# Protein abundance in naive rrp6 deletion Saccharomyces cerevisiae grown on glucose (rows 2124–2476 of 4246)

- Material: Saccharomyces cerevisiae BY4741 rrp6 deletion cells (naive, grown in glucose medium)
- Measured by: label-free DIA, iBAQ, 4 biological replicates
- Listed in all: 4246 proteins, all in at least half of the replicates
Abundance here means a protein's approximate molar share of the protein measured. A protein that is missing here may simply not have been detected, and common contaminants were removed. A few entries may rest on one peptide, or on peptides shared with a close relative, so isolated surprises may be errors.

rank	gene_name	amount (ppm)	detected_in
2124	YDR248C	13	4/4
2125	EXG2	13	4/4
2126	ATG33	13	4/4
2127	ECT1	13	4/4
2128	RAD52	12	4/4
2129	APS1	12	4/4
2130	ATG42	12	4/4
2131	SWI6	12	4/4
2132	BUD14	12	4/4
2133	MRPL4	12	4/4
2134	IES6	12	4/4
2135	SNA4	12	4/4
2136	PDR12	12	4/4
2137	SMC3	12	4/4
2138	MSC6	12	4/4
2139	YAH1	12	4/4
2140	UBX2	12	4/4
2141	GTB1	12	4/4
2142	YKL100C	12	4/4
2143	CWH43	12	4/4
2144	STB3	12	4/4
2145	CAF40	12	4/4
2146	YMR124W	12	4/4
2147	SET5	12	4/4
2148	PRM15	12	4/4
2149	HUA1	12	4/4
2150	RRP36	12	4/4
2151	SMF3	12	4/4
2152	PPM2	12	4/4
2153	PTC5	12	4/4
2154	UFD4	12	4/4
2155	KIN2	12	4/4
2156	HRK1	12	4/4
2157	ATG21	12	4/4
2158	TUB4	12	4/4
2159	DAP2	12	4/4
2160	PAN3	12	4/4
2161	MAM3	12	4/4
2162	YLR419W	12	4/4
2163	IKI1	12	4/4
2164	ASM4	12	4/4
2165	AVL9	12	4/4
2166	PET123	12	4/4
2167	YCH1	12	4/4
2168	HSP42	12	4/4
2169	MRPL8	12	4/4
2170	MRPL35	12	4/4
2171	RTG1	12	4/4
2172	MSN5	12	4/4
2173	MRP4	12	4/4
2174	KAE1	12	4/4
2175	TOM7	12	4/4
2176	ROT2	12	4/4
2177	CST26	12	4/4
2178	APS2	12	4/4
2179	MSC3	12	4/4
2180	ATO2	12	4/4
2181	VPS45	12	4/4
2182	PCF11	12	4/4
2183	ALG12	12	4/4
2184	PTC1	12	4/4
2185	UME1	12	4/4
2186	SKI2	12	4/4
2187	UIP3	12	4/4
2188	CCL1	12	4/4
2189	RNT1	12	4/4
2190	SLG1	12	4/4
2191	ADP1	11	4/4
2192	DEG1	11	4/4
2193	TAF1	11	4/4
2194	HSP31	11	4/4
2195	BDF1	11	4/4
2196	VPS17	11	4/4
2197	YOR020W-A	11	4/4
2198	PRP21	11	4/4
2199	DUS1	11	4/4
2200	DPB3	11	4/4
2201	ARL3	11	4/4
2202	SIP5	11	4/4
2203	HOS3	11	4/4
2204	RQC1	11	4/4
2205	SER3	11	4/4
2206	SRB7	11	4/4
2207	FPS1	11	4/4
2208	UBP2	11	4/4
2209	YGL159W	11	4/4
2210	SUR2	11	4/4
2211	RXT2	11	4/4
2212	POM34	11	4/4
2213	MRPS18	11	4/4
2214	USO1	11	4/4
2215	PBP2	11	4/4
2216	TY2A-B	11	4/4
2217	VTC5	11	4/4
2218	IOC3	11	4/4
2219	MAF1	11	4/4
2220	IES3	11	4/4
2221	YMC1	11	4/4
2222	NUP170	11	4/4
2223	NSG2	11	4/4
2224	SLF1	11	4/4
2225	NUP188	11	4/4
2226	IXR1	11	4/4
2227	FZO1	11	4/4
2228	ADH5	11	4/4
2229	CWC25	11	4/4
2230	ACH1	11	4/4
2231	TSC3	11	4/4
2232	ISU1	11	4/4
2233	VPS28	11	4/4
2234	PGD1	11	4/4
2235	PIB2	11	4/4
2236	ARH1	11	4/4
2237	MRP7	11	4/4
2238	CMC1	11	4/4
2239	COS9	11	4/4
2240	FAA3	11	4/4
2241	SNU71	11	4/4
2242	TGL1	11	4/4
2243	SPE4	11	4/4
2244	ANT1	11	4/4
2245	SKG1	11	4/4
2246	RUD3	11	4/4
2247	PPM1	11	4/4
2248	MRP49	11	4/4
2249	YML108W	11	4/4
2250	GPN2	11	4/4
2251	BMT6	11	4/4
2252	TAF4	11	4/4
2253	RRT2	10	4/4
2254	YAP3	10	4/4
2255	DMA2	10	4/4
2256	YAP1802	10	4/4
2257	DPH6	10	4/4
2258	AVT1	10	4/4
2259	CSA1	10	4/4
2260	BOI2	10	4/4
2261	MIC12	10	4/4
2262	VPS75	10	4/4
2263	THP2	10	4/4
2264	ANR2	10	4/4
2265	BTT1	10	3/4
2266	VPS52	10	4/4
2267	SNX4	10	4/4
2268	ATG8	10	4/4
2269	NPY1	10	4/4
2270	YME2	10	4/4
2271	MZM1	10	4/4
2272	SNZ1	10	4/4
2273	RAD18	10	4/4
2274	YIL002W-A	10	4/4
2275	JSN1	10	4/4
2276	NYV1	10	4/4
2277	POL32	10	4/4
2278	KTR6	10	4/4
2279	NAR1	10	4/4
2280	BUD32	10	4/4
2281	ABZ2	10	4/4
2282	YBR287W	10	4/4
2283	VCX1	10	4/4
2284	RTT10	10	4/4
2285	TAF11	10	4/4
2286	TOM1	10	4/4
2287	YGR026W	10	4/4
2288	COX2	10	4/4
2289	TIM21	10	4/4
2290	APM1	10	4/4
2291	RSM23	10	4/4
2292	TPK2	10	4/4
2293	PPA2	10	4/4
2294	GUT2	10	4/4
2295	YHR097C	10	4/4
2296	FCP1	10	4/4
2297	RSC3	10	4/4
2298	HSF1	10	4/4
2299	MYO3	9.9	4/4
2300	TPO3	9.9	4/4
2301	YDL157C	9.9	4/4
2302	TRI1	9.8	4/4
2303	PAM1	9.8	4/4
2304	NGR1	9.8	4/4
2305	BIM1	9.8	4/4
2306	LEC1	9.8	4/4
2307	CBP4	9.8	4/4
2308	YSC84	9.8	4/4
2309	AKL1	9.8	4/4
2310	HDA1	9.7	4/4
2311	NUT2	9.7	4/4
2312	MVP1	9.7	4/4
2313	YLR225C	9.7	4/4
2314	ADA2	9.7	4/4
2315	MID2	9.6	4/4
2316	HIS2	9.6	4/4
2317	CIR2	9.6	4/4
2318	YPK3	9.6	4/4
2319	ACF2	9.6	4/4
2320	KEX1	9.6	4/4
2321	APL2	9.6	4/4
2322	MRPL15	9.6	4/4
2323	CAT2	9.5	4/4
2324	MRPL38	9.5	4/4
2325	ISC1	9.5	4/4
2326	PPZ1	9.5	4/4
2327	DAD2	9.4	4/4
2328	TRS23	9.4	4/4
2329	SHO1	9.4	4/4
2330	SGF73	9.4	4/4
2331	URM1	9.4	4/4
2332	TIP41	9.4	4/4
2333	ENV9	9.4	4/4
2334	YHR112C	9.4	4/4
2335	MGR1	9.3	4/4
2336	DNF1	9.3	4/4
2337	MRPL11	9.3	4/4
2338	IML2	9.3	4/4
2339	YIF1	9.3	4/4
2340	SPB4	9.3	4/4
2341	CMK1	9.3	4/4
2342	DFR1	9.3	4/4
2343	COA6	9.2	4/4
2344	BLM10	9.2	4/4
2345	GGA1	9.2	4/4
2346	SKY1	9.2	4/4
2347	MIX14	9.2	4/4
2348	MRPL6	9.2	4/4
2349	GIP3	9.2	4/4
2350	CTK3	9.2	4/4
2351	NUP85	9.2	4/4
2352	MRPL40	9.2	4/4
2353	THO2	9.2	4/4
2354	TFB5	9.1	4/4
2355	BUL1	9.1	4/4
2356	PLP1	9.1	4/4
2357	IMP2'	9.1	4/4
2358	FMC1	9.1	4/4
2359	RRF1	9.1	4/4
2360	YGR237C	9.1	4/4
2361	PTA1	9	4/4
2362	UBP10	9	4/4
2363	VAM3	9	4/4
2364	VHS2	9	4/4
2365	FCY2	9	4/4
2366	MRX12	9	4/4
2367	RSM24	9	4/4
2368	UBP15	9	4/4
2369	MNN1	9	4/4
2370	RSR1	9	4/4
2371	BUD22	9	4/4
2372	RAF1	9	4/4
2373	CFT2	9	4/4
2374	MED4	8.9	4/4
2375	POM33	8.9	4/4
2376	SRC1	8.9	4/4
2377	RNH201	8.9	4/4
2378	GPN3	8.9	4/4
2379	YOR238W	8.9	4/4
2380	DOP1	8.9	4/4
2381	UBX5	8.9	4/4
2382	POL1	8.9	4/4
2383	GDH3	8.9	4/4
2384	AFG3	8.9	4/4
2385	SLM1	8.8	4/4
2386	PEX25	8.8	4/4
2387	SED4	8.8	4/4
2388	DSS4	8.8	4/4
2389	YJR085C	8.8	4/4
2390	RSM25	8.8	4/4
2391	THG1	8.8	4/4
2392	MSI1	8.8	4/4
2393	BPT1	8.7	4/4
2394	HPR1	8.7	4/4
2395	MDM35	8.7	4/4
2396	INO80	8.7	4/4
2397	MTC3	8.7	4/4
2398	SUM1	8.7	4/4
2399	GCR2	8.6	4/4
2400	JJJ3	8.6	4/4
2401	PRP11	8.6	4/4
2402	PDE2	8.6	4/4
2403	YMR130W	8.6	4/4
2404	KIN28	8.6	4/4
2405	TIM54	8.6	4/4
2406	UBC12	8.5	4/4
2407	LNP1	8.5	4/4
2408	IES2	8.5	4/4
2409	CDC9	8.5	4/4
2410	MIT1	8.5	4/4
2411	SLM4	8.5	4/4
2412	MAD1	8.4	4/4
2413	YPR098C	8.4	4/4
2414	ALR1	8.4	4/4
2415	GPT2	8.4	4/4
2416	RPN14	8.4	4/4
2417	MCD4	8.4	4/4
2418	SEC3	8.3	4/4
2419	FMP42	8.3	4/4
2420	FUB1	8.3	4/4
2421	PKR1	8.3	4/4
2422	VPS51	8.3	4/4
2423	YNL115C	8.3	4/4
2424	MOT3	8.3	4/4
2425	SEG1	8.3	4/4
2426	GPM2	8.3	4/4
2427	KAP122	8.3	4/4
2428	SYN8	8.2	4/4
2429	MPD1	8.2	4/4
2430	DLS1	8.2	4/4
2431	AIR1	8.2	4/4
2432	HST2	8.2	4/4
2433	PET54	8.2	4/4
2434	MRPL17	8.2	4/4
2435	IES5	8.1	4/4
2436	MIG1	8.1	4/4
2437	SUN4	8.1	4/4
2438	RHO5	8.1	4/4
2439	URH1	8.1	4/4
2440	PGC1	8.1	4/4
2441	GTR2	8.1	4/4
2442	OSH3	8.1	4/4
2443	CLA4	8.1	4/4
2444	PTK2	8	4/4
2445	CDC25	8	4/4
2446	RCR2	8	4/4
2447	KCS1	7.9	4/4
2448	MOG1	7.9	4/4
2449	SDH1	7.9	4/4
2450	ECM31	7.9	4/4
2451	NOC4	7.9	4/4
2452	SIR4	7.9	4/4
2453	RMD9	7.9	4/4
2454	YFR016C	7.9	4/4
2455	TY1B-PR3	7.9	4/4
2456	MCM7	7.9	4/4
2457	RQT4	7.9	4/4
2458	AIF1	7.9	4/4
2459	STE12	7.9	4/4
2460	DIA1	7.9	4/4
2461	LAA1	7.9	4/4
2462	SOK2	7.9	4/4
2463	YGL082W	7.9	4/4
2464	SRB6	7.9	4/4
2465	GDE1	7.8	4/4
2466	HSH155	7.8	4/4
2467	YGR283C	7.8	4/4
2468	NRK1	7.8	4/4
2469	CTP1	7.8	4/4
2470	POL2	7.8	4/4
2471	HOT13	7.8	4/4
2472	ALG1	7.8	4/4
2473	PEA2	7.8	4/4
2474	YMR114C	7.7	4/4
2475	CLP1	7.7	4/4
2476	HNT2	7.7	4/4